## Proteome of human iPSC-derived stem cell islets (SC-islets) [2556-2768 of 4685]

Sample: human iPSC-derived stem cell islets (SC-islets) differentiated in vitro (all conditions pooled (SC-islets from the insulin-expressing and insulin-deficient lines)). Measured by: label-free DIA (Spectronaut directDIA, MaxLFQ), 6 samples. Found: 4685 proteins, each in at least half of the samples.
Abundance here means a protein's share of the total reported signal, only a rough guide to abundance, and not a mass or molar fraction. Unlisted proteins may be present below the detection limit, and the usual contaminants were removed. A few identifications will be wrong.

| symbol | name | share (ppm) | seen in |
| --- | --- | --- | --- |
| TMED8 | Protein TMED8 | 31 | 6/6 |
| TWF1 | Twinfilin-1 | 31 | 6/6 |
| DDX18 | ATP-dependent RNA helicase DDX18 | 31 | 6/6 |
| PLAA | Phospholipase A-2-activating protein | 31 | 6/6 |
| DNAJC11 | DnaJ homolog subfamily C member 11 | 31 | 6/6 |
| CDH3 | Cadherin-3 | 31 | 6/6 |
| DOHH | Deoxyhypusine hydroxylase | 31 | 6/6 |
| GIGYF2 | GRB10-interacting GYF protein 2 | 31 | 6/6 |
| SRP72 | Signal recognition particle subunit SRP72 | 31 | 6/6 |
| GRPEL1 | GrpE protein homolog 1, mitochondrial | 31 | 6/6 |
| AEBP1 | Adipocyte enhancer-binding protein 1 | 31 | 6/6 |
| SCO2 | Protein SCO2 homolog, mitochondrial | 31 | 6/6 |
| SLK | STE20-like serine/threonine-protein kinase | 31 | 6/6 |
| PIP4K2A | Phosphatidylinositol 5-phosphate 4-kinase type-2 alpha | 31 | 6/6 |
| PMPCB | Mitochondrial-processing peptidase subunit beta | 31 | 6/6 |
| CPSF2 | Cleavage and polyadenylation specificity factor subunit 2 | 31 | 6/6 |
| SKIC2 | Superkiller complex protein 2 | 31 | 6/6 |
| LIPA | Lysosomal acid lipase/cholesteryl ester hydrolase | 31 | 6/6 |
| PDPR | Pyruvate dehydrogenase phosphatase regulatory subunit, mitochondrial | 31 | 6/6 |
| NT5C3B | 7-methylguanosine phosphate-specific 5'-nucleotidase | 31 | 6/6 |
| NARS2 | Asparaginyl-tRNA synthetase | 31 | 6/6 |
| CIAO1 | Probable cytosolic iron-sulfur protein assembly protein CIAO1 | 31 | 6/6 |
| DDX54 | ATP-dependent RNA helicase DDX54 | 31 | 6/6 |
| CBX3 | Chromobox protein homolog 3 | 31 | 6/6 |
| RBMXL1 | RNA binding motif protein, X-linked-like-1 | 31 | 6/6 |
| TRIP12 | E3 ubiquitin-protein ligase TRIP12 | 30 | 6/6 |
| BOLA1 | BolA-like protein 1 | 30 | 6/6 |
| GPC4 | Glypican-4 | 30 | 6/6 |
| CNOT3 | CCR4-NOT transcription complex subunit 3 | 30 | 6/6 |
| LSM7 | U6 snRNA-associated Sm-like protein LSm7 | 30 | 6/6 |
| FTO | Alpha-ketoglutarate-dependent dioxygenase FTO | 30 | 6/6 |
| LTV1 | Protein LTV1 homolog | 30 | 6/6 |
| SNTB2 | Beta-2-syntrophin | 30 | 6/6 |
| GUK1 | Guanylate kinase | 30 | 6/6 |
| GCNT1 | Beta-1,3-galactosyl-O-glycosyl-glycoprotein beta-1,6-N-acetylglucosaminyltransferase | 30 | 6/6 |
| EIF3D | Eukaryotic translation initiation factor 3 subunit D | 30 | 6/6 |
| EIF4G3 | Isoform of O43432, Eukaryotic translation initiation factor 4 gamma 3 | 30 | 6/6 |
| NT5DC1 | 5'-nucleotidase domain-containing protein 1 | 30 | 6/6 |
| C5orf22 | UPF0489 protein C5orf22 | 30 | 6/6 |
| PRR36 | Proline-rich protein 36 | 30 | 6/6 |
| VPS33B | Vacuolar protein sorting-associated protein 33B | 30 | 6/6 |
| FADD | FAS-associated death domain protein | 30 | 6/6 |
| STX5 | Syntaxin-5 | 30 | 6/6 |
| CASP6 | Caspase-6 | 30 | 6/6 |
| STC2 | Stanniocalcin-2 | 30 | 6/6 |
| PCYT2 | Ethanolamine-phosphate cytidylyltransferase | 30 | 6/6 |
| ZNF738 | Isoform of Q8NE65, KRAB domain-containing protein | 30 | 6/6 |
| GAPVD1 | GTPase-activating protein and VPS9 domain-containing protein 1 | 30 | 6/6 |
| PNPT1 | Polyribonucleotide nucleotidyltransferase 1, mitochondrial | 30 | 6/6 |
| FNTB | Protein farnesyltransferase subunit beta | 30 | 6/6 |
| PHF10 | PHD finger protein 10 | 30 | 6/6 |
| APIP | Methylthioribulose-1-phosphate dehydratase | 30 | 6/6 |
| VIPAS39 | Spermatogenesis-defective protein 39 homolog | 30 | 6/6 |
| GINS2 | DNA replication complex GINS protein PSF2 | 30 | 6/6 |
| LYAR | Cell growth-regulating nucleolar protein | 30 | 6/6 |
| SUGP1 | SURP and G-patch domain-containing protein 1 | 30 | 6/6 |
| PES1 | Pescadillo homolog | 30 | 6/6 |
| CPSF3 | Cleavage and polyadenylation specificity factor subunit 3 | 30 | 6/6 |
| CEP170 | Centrosomal protein of 170 kDa | 30 | 6/6 |
| YBX3 | Y-box-binding protein 3 | 30 | 6/6 |
| IRF9 | Interferon regulatory factor 9 | 30 | 6/6 |
| FAM32A | Protein FAM32A | 30 | 6/6 |
| WDFY1 | WD repeat and FYVE domain-containing protein 1 | 30 | 5/6 |
| CCDC134 | Coiled-coil domain-containing protein 134 | 30 | 6/6 |
| PENK | Proenkephalin-A | 30 | 6/6 |
| CD46 | Membrane cofactor protein | 30 | 6/6 |
| NELFB | Negative elongation factor B | 30 | 6/6 |
| CYB5R2 | NADH-cytochrome b5 reductase 2 | 30 | 6/6 |
| RP2 | Protein XRP2 | 30 | 6/6 |
| ARMCX3 | Armadillo repeat-containing X-linked protein 3 | 30 | 6/6 |
| FECH | Ferrochelatase, mitochondrial | 30 | 6/6 |
| ACOX1 | Peroxisomal acyl-coenzyme A oxidase 1 | 30 | 6/6 |
| MRI1 | Methylthioribose-1-phosphate isomerase | 30 | 6/6 |
| TLE1 | Transducin-like enhancer protein 1 | 30 | 6/6 |
| PSMB3 | Proteasome subunit beta type-3 | 30 | 6/6 |
| DIAPH1 | Protein diaphanous homolog 1 | 30 | 6/6 |
| NUP133 | Nuclear pore complex protein Nup133 | 30 | 6/6 |
| PUDP | Pseudouridine-5'-phosphatase | 30 | 6/6 |
| TPMT | Thiopurine S-methyltransferase | 30 | 6/6 |
| POLR3H | DNA-directed RNA polymerase III subunit RPC8 | 30 | 6/6 |
| MED4 | Mediator of RNA polymerase II transcription subunit 4 | 30 | 6/6 |
| CAB39L | Calcium-binding protein 39-like | 30 | 6/6 |
| SMYD4 | Isoform of Q8IYR2, SET and MYND domain-containing protein 4 | 30 | 6/6 |
| NFS1 | Cysteine desulfurase | 30 | 6/6 |
| STX18 | Syntaxin-18 | 30 | 6/6 |
| NDUFA5 | NADH dehydrogenase [ubiquinone] 1 alpha subcomplex subunit 5 | 29 | 6/6 |
| SLC37A4 | Glucose-6-phosphate exchanger SLC37A4 | 29 | 6/6 |
| SMC4 | Structural maintenance of chromosomes protein 4 | 29 | 6/6 |
| MEIS3P1 | Putative homeobox protein Meis3-like 1 | 29 | 5/6 |
| POGZ | Pogo transposable element with ZNF domain | 29 | 6/6 |
| UTRN | Utrophin | 29 | 6/6 |
| ISCU | Iron-sulfur cluster assembly enzyme ISCU | 29 | 6/6 |
| LYPLAL1 | Lysophospholipase-like protein 1 | 29 | 6/6 |
| BUD13 | BUD13 homolog | 29 | 6/6 |
| RBM15 | RNA-binding protein 15 | 29 | 6/6 |
| PKIA | cAMP-dependent protein kinase inhibitor alpha | 29 | 6/6 |
| GMDS | GDP-mannose 4,6 dehydratase | 29 | 6/6 |
| GMPPA | Mannose-1-phosphate guanylyltransferase regulatory subunit alpha | 29 | 6/6 |
| RRP9 | U3 small nucleolar RNA-interacting protein 2 | 29 | 6/6 |
| NACC1 | Nucleus accumbens-associated protein 1 | 29 | 6/6 |
| GPC3 | Glypican-3 | 29 | 6/6 |
| SCRN2 | Secernin-2 | 29 | 6/6 |
| MYO1D | Unconventional myosin-Id | 29 | 6/6 |
| PDXP | Chronophin | 29 | 6/6 |
| POLR2A | DNA-directed RNA polymerase II subunit RPB1 | 29 | 6/6 |
| MTX1 | Metaxin-1 | 29 | 6/6 |
| BCL7A | B-cell CLL/lymphoma 7 protein family member A | 29 | 6/6 |
| ROCK2 | Rho-associated protein kinase 2 | 29 | 6/6 |
| GIPC1 | PDZ domain-containing protein GIPC1 | 29 | 6/6 |
| RAB1A | Ras-related protein Rab-1A | 29 | 6/6 |
| MCCC1 | Methylcrotonoyl-CoA carboxylase subunit alpha, mitochondrial | 29 | 6/6 |
| POFUT1 | GDP-fucose protein O-fucosyltransferase 1 | 29 | 6/6 |
| CPSF1 | Cleavage and polyadenylation specificity factor subunit 1 | 29 | 6/6 |
| ITGAV | Integrin alpha-V | 29 | 6/6 |
| ST3GAL1 | CMP-N-acetylneuraminate-beta-galactosamide-alpha-2,3-sialyltransferase 1 | 29 | 6/6 |
| PPP6R2 | Serine/threonine-protein phosphatase 6 regulatory subunit 2 | 29 | 6/6 |
| CNOT2 | CCR4-NOT transcription complex subunit 2 | 29 | 6/6 |
| SDHAF4 | Succinate dehydrogenase assembly factor 4, mitochondrial | 29 | 6/6 |
| PHIP | PH-interacting protein | 29 | 6/6 |
| CLASRP | CLK4-associating serine/arginine rich protein | 29 | 6/6 |
| KIF1A | Kinesin-like protein KIF1A | 29 | 6/6 |
| HLA-C | HLA class I histocompatibility antigen, C alpha chain | 29 | 6/6 |
| GOSR2 | Isoform of O14653, Golgi SNAP receptor complex member 2 | 29 | 6/6 |
| ARID1A | AT-rich interactive domain-containing protein 1A | 29 | 6/6 |
| GALNT2 | Polypeptide N-acetylgalactosaminyltransferase 2 | 29 | 6/6 |
| ERGIC3 | Endoplasmic reticulum-Golgi intermediate compartment protein 3 | 29 | 6/6 |
| COPS5 | COP9 signalosome complex subunit 5 | 29 | 6/6 |
| CAMSAP3 | Calmodulin-regulated spectrin-associated protein 3 | 29 | 6/6 |
| ASCC2 | Activating signal cointegrator 1 complex subunit 2 | 29 | 6/6 |
| SFSWAP | Splicing factor, suppressor of white-apricot homolog | 29 | 6/6 |
| SWAP70 | Switch-associated protein 70 | 29 | 6/6 |
| TFRC | Transferrin receptor protein 1 | 28 | 6/6 |
| CHMP7 | Charged multivesicular body protein 7 | 28 | 6/6 |
| UTP14A | U3 small nucleolar RNA-associated protein 14 homolog A | 28 | 6/6 |
| SRPRA | Signal recognition particle receptor subunit alpha | 28 | 6/6 |
| TMEM263 | Transmembrane protein 263 | 28 | 6/6 |
| GFUS | GDP-L-fucose synthase | 28 | 6/6 |
| NCAM1 | Neural cell adhesion molecule 1 | 28 | 6/6 |
| STK4 | Serine/threonine-protein kinase 4 | 28 | 6/6 |
| LRP11 | Low-density lipoprotein receptor-related protein 11 | 28 | 6/6 |
| MEST | Mesoderm-specific transcript homolog protein | 28 | 6/6 |
| POLDIP3 | Polymerase delta-interacting protein 3 | 28 | 6/6 |
| ATP5ME | ATP synthase F(0) complex subunit e, mitochondrial | 28 | 6/6 |
| PLTP | Phospholipid transfer protein | 28 | 6/6 |
| B3GNT2 | N-acetyllactosaminide beta-1,3-N-acetylglucosaminyltransferase 2 | 28 | 6/6 |
| SV2A | Synaptic vesicle glycoprotein 2A | 28 | 6/6 |
| NUFIP2 | FMR1-interacting protein NUFIP2 | 28 | 6/6 |
| RHOT2 | Mitochondrial Rho GTPase 2 | 28 | 6/6 |
| COG7 | Conserved oligomeric Golgi complex subunit 7 | 28 | 6/6 |
| SGTB | Small glutamine-rich tetratricopeptide repeat-containing protein beta | 28 | 6/6 |
| MX1 | Interferon-induced GTP-binding protein Mx1 | 28 | 6/6 |
| GTF2B | Transcription initiation factor IIB | 28 | 6/6 |
| RHEB | GTP-binding protein Rheb | 28 | 6/6 |
| WDR70 | WD repeat-containing protein 70 | 28 | 6/6 |
| NCLN | BOS complex subunit NCLN | 28 | 6/6 |
| CCNK | Cyclin-K | 28 | 6/6 |
| COL6A3 | Collagen alpha-3(VI) chain | 28 | 6/6 |
| ATP5PF | ATP synthase peripheral stalk subunit F6, mitochondrial | 28 | 6/6 |
| KIAA1191 | Putative monooxygenase p33MONOX | 28 | 6/6 |
| CACNA2D2 | Voltage-dependent calcium channel subunit alpha-2/delta-2 | 28 | 6/6 |
| PHC2 | Polyhomeotic-like protein 2 | 28 | 6/6 |
| ADO | 2-aminoethanethiol dioxygenase | 28 | 6/6 |
| EDC3 | Enhancer of mRNA-decapping protein 3 | 28 | 6/6 |
| POLR2E | DNA-directed RNA polymerases I, II, and III subunit RPABC1 | 28 | 6/6 |
| SRA1 | Steroid receptor RNA activator 1 | 28 | 6/6 |
| BCAT2 | Branched-chain-amino-acid aminotransferase, mitochondrial | 28 | 6/6 |
| PRKAA1 | 5'-AMP-activated protein kinase catalytic subunit alpha-1 | 28 | 6/6 |
| FGD4 | FYVE, RhoGEF and PH domain-containing protein 4 | 28 | 6/6 |
| NEK9 | Serine/threonine-protein kinase Nek9 | 28 | 6/6 |
| MYO1C | Unconventional myosin-Ic | 28 | 6/6 |
| MAZ | Myc-associated zinc finger protein | 28 | 6/6 |
| FERMT2 | Fermitin family homolog 2 | 28 | 6/6 |
| BAZ1B | Tyrosine-protein kinase BAZ1B | 27 | 6/6 |
| NRBP1 | Nuclear receptor-binding protein | 27 | 6/6 |
| FHL3 | Four and a half LIM domains protein 3 | 27 | 6/6 |
| NDUFB8 | NADH dehydrogenase [ubiquinone] 1 beta subcomplex subunit 8, mitochondrial | 27 | 6/6 |
| HINT3 | Adenosine 5'-monophosphoramidase HINT3 | 27 | 6/6 |
| C9orf78 | Splicing factor C9orf78 | 27 | 6/6 |
| EPS8L1 | Epidermal growth factor receptor kinase substrate 8-like protein 1 | 27 | 6/6 |
| PRKAB1 | 5'-AMP-activated protein kinase subunit beta-1 | 27 | 6/6 |
| ZC3H14 | Zinc finger CCCH domain-containing protein 14 | 27 | 6/6 |
| XRCC4 | DNA repair protein XRCC4 | 27 | 6/6 |
| COL4A2 | Collagen alpha-2(IV) chain | 27 | 6/6 |
| PPHLN1 | Periphilin-1 | 27 | 6/6 |
| EIF2B4 | Translation initiation factor eIF2B subunit delta | 27 | 6/6 |
| TRAPPC6B | Trafficking protein particle complex subunit 6B | 27 | 6/6 |
| SCOC | Short coiled-coil protein | 27 | 6/6 |
| ZCCHC3 | Zinc finger CCHC domain-containing protein 3 | 27 | 6/6 |
| HMGCL | Hydroxymethylglutaryl-CoA lyase, mitochondrial | 27 | 6/6 |
| MTTP | Microsomal triglyceride transfer protein large subunit | 27 | 6/6 |
| CTSL | Procathepsin L | 27 | 6/6 |
| NBN | Nibrin | 27 | 6/6 |
| ALDOC | Fructose-bisphosphate aldolase C | 27 | 6/6 |
| PAPSS2 | Bifunctional 3'-phosphoadenosine 5'-phosphosulfate synthase 2 | 27 | 6/6 |
| ZNF629 | Zinc finger protein 629 | 27 | 6/6 |
| KIFBP | KIF-binding protein | 27 | 6/6 |
| HTRA2 | Serine protease HTRA2, mitochondrial | 27 | 6/6 |
| GTF3C2 | General transcription factor 3C polypeptide 2 | 27 | 6/6 |
| STRBP | Spermatid perinuclear RNA-binding protein | 27 | 6/6 |
| CDIPT | CDP-diacylglycerol--inositol 3-phosphatidyltransferase | 27 | 6/6 |
| USP39 | Ubiquitin carboxyl-terminal hydrolase 39 | 27 | 6/6 |
| PUM1 | Pumilio homolog 1 | 27 | 6/6 |
| ERAP1 | Endoplasmic reticulum aminopeptidase 1 | 27 | 6/6 |
| UBQLN4 | Ubiquilin-4 | 27 | 6/6 |
| ACAD8 | Isobutyryl-CoA dehydrogenase, mitochondrial | 27 | 6/6 |
| MRPL28 | Large ribosomal subunit protein bL28m | 27 | 6/6 |
| VPS37C | Vacuolar protein sorting-associated protein 37C | 27 | 6/6 |
| HTT | Huntingtin | 27 | 6/6 |
| GALC | Galactocerebrosidase | 27 | 6/6 |
| SERF2 | Small EDRK-rich factor 2 | 27 | 6/6 |
| HYI | Putative hydroxypyruvate isomerase | 27 | 6/6 |
| EPM2AIP1 | EPM2A-interacting protein 1 | 27 | 6/6 |
| GOLIM4 | Golgi integral membrane protein 4 | 27 | 6/6 |